Title: rpl-14, Large ribosomal subunit protein eL14 in Caenorhabditis elegans

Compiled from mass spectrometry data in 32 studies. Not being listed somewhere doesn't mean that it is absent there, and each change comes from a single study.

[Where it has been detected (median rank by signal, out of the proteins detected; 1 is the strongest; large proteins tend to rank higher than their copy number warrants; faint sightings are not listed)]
- adult worm — rank 9 of 2100 (1 study)
- germline — rank 27 of 720 (1 study)
- whole body — rank 75 of 4700 (7 studies, 38 to 750)
- larva — rank 87 of 3300 (1 study)
- gonad — rank 85 of 2500 (1 study)
- whole organism — rank 130 of 4100 (6 studies, 12 to 330)
- embryo — rank 110 of 1900 (1 study)
- intestine — rank 120 of 2100 (1 study)
- L4 larva — rank 140 of 1700 (1 study)
- whole animal — rank 270 of 4700 (4 studies, 36 to 930)
- young adult — rank 250 of 3000 (4 studies, 120 to 570)
- whole worm — rank 180 of 1400 (1 study)
- dauer larva — rank 310 of 3100 (1 study)

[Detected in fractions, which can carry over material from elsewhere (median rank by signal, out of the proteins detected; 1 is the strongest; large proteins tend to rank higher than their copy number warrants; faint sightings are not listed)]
- whole animal, insoluble fraction — rank 88 of 3900 (1 study)
- whole animal, polysomes — rank 78 of 2900 (1 study)
- whole-animal lysate, insoluble fraction — rank 130 of 2700 (1 study)
- whole-animal lysate, soluble fraction — rank 250 of 4000 (1 study)

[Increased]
- whole daf-2(e1370) mutant Caenorhabditis elegans larvae; L3 larvae (exiting dauer) vs dauer larvae: 4.5x (n=3)
- insoluble fraction of lysate from non-synchronized hsp-17 deletion Caenorhabditis elegans heated at 37 °C; added Hsp16.2 vs no added chaperone: 3.2x (n=4)

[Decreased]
- single whole adult Caenorhabditis elegans worms; adult day 10 vs adult day 1: 4.6x (n=10)
- single whole adult Caenorhabditis elegans worms; adult day 5 vs adult day 1: 5.2x (n=11)
- whole L1 larvae of Caenorhabditis elegans lin-52(n771) mutants; UV-B (60 mJ/cm2, 6 h) vs mock treatment: 1.7x (n=5)
- whole adult C. elegans worms; day 5 vs day 1 of adulthood, wild type: 2.2x (n=4)
- whole adult C. elegans worms; day 15 vs day 1 of adulthood, wild type: 2x (n=4)
- whole adult Caenorhabditis elegans worms fed E. coli HT115; tif-1A RNAi vs control RNAi at adult day 12: 1.6x (n=5)
- whole adult Caenorhabditis elegans worms fed E. coli HT115; adult day 12 vs adult day 2, both control RNAi: 2.1x (n=5)
- whole wild-type Caenorhabditis elegans worms grown on E. coli; metformin (100 mM) vs untreated, in wild-type worms: 2.6x (n=3)

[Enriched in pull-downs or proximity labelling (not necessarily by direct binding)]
- streptavidin pull-downs from whole-worm lysates of Caenorhabditis elegans; SUTU-7::TurboID pull-down vs rab-3 promoter TurboID control pull-down: 5.2x (n=3)